== Trypanosoma cruzi Tc00.1047053507787.100 (Glutamate--cysteine ligase) [Q4DHS1] ==

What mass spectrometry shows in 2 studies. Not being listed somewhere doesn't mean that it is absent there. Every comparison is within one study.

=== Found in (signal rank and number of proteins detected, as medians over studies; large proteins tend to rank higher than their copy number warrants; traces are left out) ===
  epimastigotes	no. 420 of 7500 (1 study)
  trypomastigotes	no. 560 of 3400 (1 study)
  cultured cells	no. 650 of 1900 (1 study)
  amastigotes	no. 1300 of 4700 (1 study)

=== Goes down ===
  Trypanosoma cruzi CL Brener parasites; amastigote vs epimastigote stage: 4.1-fold (n=8)